CTHT_0066280 – Presequence protease, mitochondrial, Chaetomium thermophilum

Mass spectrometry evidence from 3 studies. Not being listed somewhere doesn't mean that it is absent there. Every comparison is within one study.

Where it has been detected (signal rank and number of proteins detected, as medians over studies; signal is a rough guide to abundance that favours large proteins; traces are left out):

mycelium  rank 160 of 3700 (1 study)
cultured cells  rank 1100 of 5000 (1 study)

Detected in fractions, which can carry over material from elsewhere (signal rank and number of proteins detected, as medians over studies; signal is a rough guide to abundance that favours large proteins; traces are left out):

cultured cells, high-molecular-weight SEC fractions  rank 600 of 3000 (1 study)